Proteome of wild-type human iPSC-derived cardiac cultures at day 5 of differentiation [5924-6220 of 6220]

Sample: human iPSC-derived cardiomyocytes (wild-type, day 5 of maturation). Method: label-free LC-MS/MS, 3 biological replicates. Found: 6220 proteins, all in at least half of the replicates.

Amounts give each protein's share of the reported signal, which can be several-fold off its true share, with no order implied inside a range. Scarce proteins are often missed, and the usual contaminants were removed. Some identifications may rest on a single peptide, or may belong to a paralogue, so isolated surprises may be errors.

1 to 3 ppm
ACOT1 – Acyl-coenzyme A thioesterase 1
ACSF3 – Malonate--CoA ligase ACSF3, mitochondrial
ADAMTS15 – A disintegrin and metalloproteinase with thrombospondin motifs 15
ADCK1 – AarF domain-containing protein kinase 1
AFAP1 – Actin filament-associated protein 1
AKTIP – AKT-interacting protein
ALDH5A1 – Succinate-semialdehyde dehydrogenase, mitochondrial
ALX1 – ALX homeobox protein 1
ARHGAP32 – Rho GTPase-activating protein 32
ASPG – 60 kDa lysophospholipase
BMP7 – Bone morphogenetic protein 7
BTN3A1 – Butyrophilin subfamily 3 member A1
C9orf72 – Guanine nucleotide exchange C9orf72
CCDC92 – Coiled-coil domain-containing protein 92
CDC34 – Ubiquitin-conjugating enzyme E2 R1
CEP112 – Centrosomal protein of 112 kDa
CHST14 – Carbohydrate sulfotransferase 14
CLPTM1 – Putative lipid scramblase CLPTM1
COL1A2 – Collagen alpha-2(I) chain
COL2A1 – Collagen alpha-1(II) chain
CORO6 – Coronin
COX15 – Heme A synthase COX15
CYFIP2 – Cytoplasmic FMR1-interacting protein 2
DEF6 – Differentially expressed in FDCP 6 homolog
DNAJB12 – DnaJ homolog subfamily B member 12
DSTYK – Dual serine/threonine and tyrosine protein kinase
DTX3L – E3 ubiquitin-protein ligase DTX3L
DUSP28 – Dual-specificity phosphatase 28
ECHDC2 – Enoyl-CoA hydratase domain-containing protein 2, mitochondrial
EEPD1 – Endonuclease/exonuclease/phosphatase family domain-containing protein 1
EGFL7 – Epidermal growth factor-like protein 7
ERAP2 – Endoplasmic reticulum aminopeptidase 2
ESCO2 – N-acetyltransferase ESCO2
FAM118A – Protein FAM118A
FAM185A – Protein FAM185A
FAT1 – Protocadherin Fat 1
FBN3 – Fibrillin-3
FBXL15 – F-box/LRR-repeat protein 15
FCSK – L-fucose kinase
FHOD3 – FH1/FH2 domain-containing protein 3
FZD1 – Frizzled-1
GABBR1 – Gamma-aminobutyric acid type B receptor subunit 1
GIGYF1 – GRB10-interacting GYF protein 1
GNG7 – Guanine nucleotide-binding protein G(I)/G(S)/G(O) subunit gamma-7
GPAT3 – Glycerol-3-phosphate acyltransferase 3
GPATCH8 – G patch domain-containing protein 8
GUCY1A1 – Guanylate cyclase soluble subunit alpha-1
GYG1 – Glycogenin-1
HERC1 – Probable E3 ubiquitin-protein ligase HERC1
ITGA11 – Integrin alpha-11
JAK2 – Tyrosine-protein kinase JAK2
KDM6B – Lysine-specific demethylase 6B
KIAA1671 – Uncharacterized protein KIAA1671
KIF20B – Kinesin-like protein KIF20B
KLHL21 – Kelch-like protein 21
KLHL4 – Kelch-like protein 4
LAMA4 – Laminin subunit alpha-4
LARP6 – La-related protein 6
MAOA – Amine oxidase [flavin-containing] A
MB – Myoglobin
MIB2 – RING-type E3 ubiquitin transferase
MICU1 – Calcium uptake protein 1, mitochondrial
MIER3 – Mesoderm induction early response protein 3
MNAT1 – CDK-activating kinase assembly factor MAT1
MPEG1 – Macrophage-expressed gene 1 protein
MRPL34 – Large ribosomal subunit protein bL34m
MRPL48 – Large ribosomal subunit protein mL48
MRPS10 – Small ribosomal subunit protein uS10m
MRPS17 – 28S ribosomal protein S17, mitochondrial
MSANTD2 – Myb/SANT-like DNA-binding domain-containing protein 2
MYCBP2 – RCR-type E3 ubiquitin transferase
MYOZ2 – Myozenin-2
MYPN – Myopalladin
NAAA – N-acylethanolamine-hydrolyzing acid amidase
NAALAD2 – N-acetylated-alpha-linked acidic dipeptidase 2
NARF – Nuclear prelamin A recognition factor
NAT9 – N-acetyltransferase 9
NCOA7 – Nuclear receptor coactivator 7
NDOR1 – NADPH-dependent diflavin oxidoreductase 1
NECAB3 – N-terminal EF-hand calcium-binding protein 3
NUDT14 – Uridine diphosphate glucose pyrophosphatase NUDT14
NUMB – Protein numb homolog
NUP210L – Nuclear pore membrane glycoprotein 210-like
OBSCN – Non-specific serine/threonine protein kinase
OGN – Mimecan
PAAT – ATPase PAAT
PANX2 – Pannexin-2
PDSS1 – All trans-polyprenyl-diphosphate synthase PDSS1
PDSS2 – All trans-polyprenyl-diphosphate synthase PDSS2
PIEZO1 – Piezo-type mechanosensitive ion channel component 1
PIGT – GPI transamidase component PIG-T
PLCB2 – 1-phosphatidylinositol 4,5-bisphosphate phosphodiesterase beta-2
PLCD3 – 1-phosphatidylinositol 4,5-bisphosphate phosphodiesterase delta-3
PLEKHA2 – Pleckstrin homology domain-containing family A member 2
PLXNA3 – Plexin-A3
POLK – DNA polymerase kappa
PRSS35 – Inactive serine protease 35
RB1CC1 – RB1-inducible coiled-coil protein 1
RBMS2 – RNA-binding motif, single-stranded-interacting protein 2
RHOT1 – Mitochondrial Rho GTPase
RHPN2 – Rhophilin-2
RILPL2 – RILP-like protein 2
RIT1 – GTP-binding protein Rit1
SCARB1 – SCARB1 protein
SCO1 – Protein SCO1 homolog, mitochondrial
SELENOS – Selenoprotein S
SEPTIN3 – Neuronal-specific septin-3
SGSM3 – Small G protein-signaling modulator 3
SH3PXD2A – SH3 and PX domain-containing protein 2A
SIPA1L1 – Signal-induced proliferation-associated 1-like protein 1
SLC12A4 – Solute carrier family 12 member 4
SLC17A5 – Sialin
SLC25A40 – Mitochondrial glutathione transporter SLC25A40
SOBP – Sine oculis-binding protein homolog
ST3GAL1 – CMP-N-acetylneuraminate-beta-galactosamide-alpha-2,3-sialyltransferase 1
STX3 – Syntaxin-3
STYXL2 – Serine/threonine/tyrosine-interacting-like protein 2
TAF6L – TAF6-like RNA polymerase II p300/CBP-associated factor-associated factor 65 kDa subunit 6L
THSD4 – Thrombospondin type-1 domain-containing protein 4
TIMM10 – Mitochondrial import inner membrane translocase subunit Tim10
TIMM9 – Mitochondrial import inner membrane translocase subunit Tim9
TK2 – Thymidine kinase 2, mitochondrial
TRAF6 – TNF receptor-associated factor 6
TRIM54 – Tripartite motif-containing protein 54
TTC3 – E3 ubiquitin-protein ligase TTC3
TTC39C – Tetratricopeptide repeat protein 39C
TYMP – Thymidine phosphorylase
VWA1 – von Willebrand factor A domain-containing protein 1
WDCP – WD repeat and coiled-coil-containing protein
WNK1 – Non-specific serine/threonine protein kinase
ZNF250 – Zinc finger protein 250
ZNF654 – Zinc finger protein 654
ZNF777 – Zinc finger protein 777

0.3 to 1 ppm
ABHD16A – Alpha/beta hydrolase domain-containing protein 16A
ADGRG6 – Adhesion G-protein coupled receptor G6
AIG1 – Androgen-induced gene 1 protein
AKT3 – Non-specific serine/threonine protein kinase
ALDH1L2 – 10-formyltetrahydrofolate dehydrogenase
APOL2 – Apolipoprotein L2
ARHGEF12 – Rho guanine nucleotide exchange factor 12
ARHGEF6 – Rho guanine nucleotide exchange factor 6
B3GALNT1 – UDP-GalNAc:beta-1,3-N-acetylgalactosaminyltransferase 1
C1orf50 – Uncharacterized protein C1orf50
CA13 – Carbonic anhydrase 13
CAVIN4 – Caveolae-associated protein 4
CD44 – CD44 antigen
CDC42BPG – Serine/threonine-protein kinase MRCK gamma
CDIPT – CDP-diacylglycerol--inositol 3-phosphatidyltransferase
CERCAM – Inactive glycosyltransferase 25 family member 3
CHD3 – Chromodomain-helicase-DNA-binding protein 3
CKMT2 – Creatine kinase S-type, mitochondrial
CLU – Clusterin
COL12A1 – Collagen alpha-1(XII) chain
CPNE5 – Copine-5
CPPED1 – Serine/threonine-protein phosphatase CPPED1
CPT1B – Carnitine O-palmitoyltransferase 1, muscle isoform
CSGALNACT2 – Chondroitin sulfate N-acetylgalactosaminyltransferase 2
CTU1 – Cytoplasmic tRNA 2-thiolation protein 1
DAGLB – Diacylglycerol lipase-beta
DENND5B – DENN domain-containing protein 5B
DMAC2 – Distal membrane-arm assembly complex protein 2
DOCK4 – Dedicator of cytokinesis protein 4
DUSP19 – Dual specificity protein phosphatase 19
EPHA7 – Ephrin type-A receptor 7
EPM2A – Laforin
EPS8 – Epidermal growth factor receptor kinase substrate 8
ERCC8 – DNA excision repair protein ERCC-8
ERF – ETS domain-containing transcription factor ERF
EXT2 – Exostosin-2
FARP2 – FERM, ARHGEF and pleckstrin domain-containing protein 2
FBXL4 – F-box/LRR-repeat protein 4
FNBP1 – Formin-binding protein 1
FREM2 – FRAS1-related extracellular matrix protein 2
FSD1L – FSD1-like protein
FYN – Tyrosine-protein kinase Fyn
GAREM1 – GRB2-associated and regulator of MAPK protein 1
GAS2 – Growth arrest-specific protein 2
GASK1B – Golgi-associated kinase 1B
GPC1 – Glypican-1
GPX4 – Glutathione peroxidase
GRAMD4 – GRAM domain-containing protein 4
GUCY1B1 – Guanylate cyclase soluble subunit beta-1
HCN1 – Potassium/sodium hyperpolarization-activated cyclic nucleotide-gated channel 1
HECW2 – E3 ubiquitin-protein ligase HECW2
HNMT – Histamine N-methyltransferase
HSD11B2 – 11-beta-hydroxysteroid dehydrogenase type 2
ID4 – DNA-binding protein inhibitor ID-4
IGSF3 – Immunoglobulin superfamily member 3
IL18 – Interleukin-18
ITGA9 – Integrin alpha-9
ITGB1BP2 – Integrin beta-1-binding protein 2
ITGB3 – Integrin beta-3
JPH2 – Junctophilin-2
KATNAL1 – Katanin p60 ATPase-containing subunit A-like 1
KCTD12 – BTB/POZ domain-containing protein KCTD12
KMT2A – Histone-lysine N-methyltransferase 2A
LCLAT1 – Lysocardiolipin acyltransferase 1
LDOC1 – Protein LDOC1
LIMCH1 – LIM and calponin homology domains-containing protein 1
MAN2B2 – Epididymis-specific alpha-mannosidase
MAPDA – N6-Methyl-AMP deaminase
MDK – Midkine
MELTF – Melanotransferrin
MEX3A – RNA-binding protein MEX3A
MMP15 – Matrix metalloproteinase-15
MPC1 – Mitochondrial pyruvate carrier 1
MPDU1 – Mannose-P-dolichol utilization defect 1 protein
MPPE1 – Metallophosphoesterase 1
MRPS21 – Small ribosomal subunit protein bS21m
MT-ND1 – NADH-ubiquinone oxidoreductase chain 1
MTUS1 – Microtubule-associated tumor suppressor 1
MTUS2 – Microtubule-associated tumor suppressor candidate 2
MYLK – Myosin light chain kinase, smooth muscle
MYO9A – Unconventional myosin-IXa
NCKAP1L – Nck-associated protein 1-like
NDUFA2 – NADH dehydrogenase [ubiquinone] 1 alpha subcomplex subunit 2
NLRC3 – NLR family CARD domain-containing protein 3
NR2F2 – COUP transcription factor 2
NR2F6 – Nuclear receptor subfamily 2 group F member 6
OTULINL – Inactive ubiquitin thioesterase OTULINL
PARP14 – Protein mono-ADP-ribosyltransferase PARP14
PEAK1 – Inactive tyrosine-protein kinase PEAK1
PGAP1 – GPI inositol-deacylase
PHAF1 – Phagosome assembly factor 1
PHF1 – PHD finger protein 1
PIGR – Polymeric immunoglobulin receptor
PIK3CA – Phosphatidylinositol 4,5-bisphosphate 3-kinase catalytic subunit alpha isoform
POMGNT2 – Protein O-linked-mannose beta-1,4-N-acetylglucosaminyltransferase 2
PPM1K – Protein phosphatase Mn(2+)-dependent 1K
PPP1R3A – Protein phosphatase 1 regulatory subunit 3A
PPP3CC – Protein-serine/threonine phosphatase
PRKG1 – cGMP-dependent protein kinase 1
PTMA – Prothymosin alpha
PTPRE – Receptor-type tyrosine-protein phosphatase epsilon
RALB – Ras-related protein Ral-B
RASSF4 – Ras association domain-containing protein 4
RNF185
RNPC3 – RNA-binding region-containing protein 3
RPL39 – Large ribosomal subunit protein eL39
RSAD1 – Radical S-adenosyl methionine domain-containing protein 1, mitochondrial
RSC1A1 – Regulatory solute carrier protein family 1 member 1
SCRN3 – Secernin-3
SERPINE1 – Plasminogen activator inhibitor 1
SLC25A6 – ADP/ATP translocase 3
SLC2A1 – Solute carrier family 2, facilitated glucose transporter member 1
SMTNL2 – Smoothelin-like protein 2
SNX19 – Sorting nexin-19
SPATA20 – Spermatogenesis-associated protein 20
SQOR – Sulfide:quinone oxidoreductase, mitochondrial
ST3GAL2 – CMP-N-acetylneuraminate-beta-galactosamide-alpha-2,3-sialyltransferase 2
STAT4 – Signal transducer and activator of transcription 4
STX2 – Syntaxin-2
SYDE1 – Rho GTPase-activating protein SYDE1
SYNJ1 – Synaptojanin-1
SYTL5 – Synaptotagmin-like protein 5
TBC1D32 – Protein broad-minded
TCTN3 – Tectonic-3
THAP9 – DNA transposase THAP9
TIMM10B – Mitochondrial import inner membrane translocase subunit Tim10 B
TMEM205 – Transmembrane protein 205
TPPP – Tubulin polymerization-promoting protein
TRBV3-1 – T cell receptor beta variable 3-1
TYK2 – Tyrosine-protein kinase
USP6NL – USP6 N-terminal-like protein
ZNF189 – Zinc finger protein 189
ZNF469 – Zinc finger protein 469
ZNF507 – ZNF507 protein
ZNF542P – Putative zinc finger protein 542
ZNF644 – Zinc finger protein 644
ZNFX1 – NFX1-type zinc finger-containing protein 1

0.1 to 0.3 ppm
ABI2 – Abl interactor 2
ACOT8 – Acyl-coenzyme A thioesterase 8
APOOL – MICOS complex subunit MIC27
CACNA1C – Voltage-dependent L-type calcium channel subunit alpha
CAVIN1 – Caveolae-associated protein 1
CD99 – CD99 antigen
COL11A2 – Collagen alpha-2(XI) chain
CPQ – Carboxypeptidase Q
DPP8 – Dipeptidyl peptidase 8
GDF6 – Growth/differentiation factor 6
HCN4 – Potassium/sodium hyperpolarization-activated cyclic nucleotide-gated channel 4
MAOB – Amine oxidase [flavin-containing] B
ME3 – NADP-dependent malic enzyme, mitochondrial
NID1 – Nidogen-1
PCDHGA9 – Protocadherin gamma-A9
PTGR3 – Prostaglandin reductase 3
PYROXD2 – Pyridine nucleotide-disulfide oxidoreductase domain-containing protein 2
RNF6 – E3 ubiquitin-protein ligase RNF6
SFXN3 – Sidoreflexin
SIRT5 – NAD-dependent protein deacylase sirtuin-5, mitochondrial
SLC25A20 – Mitochondrial carnitine/acylcarnitine carrier protein
SNRPA – U1 small nuclear ribonucleoprotein A
SRPX – Sushi repeat-containing protein SRPX
SYNM – Desmuslin, isoform CRA_a
TANC2 – Protein TANC2
TMEM65 – Transmembrane protein 65
TRPM4 – Transient receptor potential cation channel subfamily M member 4